== Os05g0387200 – Os05g0387200 protein in Oryza sativa ==

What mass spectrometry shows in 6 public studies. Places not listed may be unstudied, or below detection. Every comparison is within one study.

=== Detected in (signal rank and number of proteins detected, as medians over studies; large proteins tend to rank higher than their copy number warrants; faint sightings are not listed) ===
* shoot [no. 630 of 4300 (1 study)]
* shoot (Oryza sativa with Rhizoctonia solani) [no. 640 of 4300 (1 study)]
* seedling [no. 760 of 4200 (1 study)]
* leaf [no. 1100 of 7700 (4 studies, 590 to 1800)]
* seed [no. 3500 of 6000 (1 study)]

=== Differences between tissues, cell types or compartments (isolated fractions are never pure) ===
* seed vs leaf [Oryza sativa]: 2.9x lower (n=3)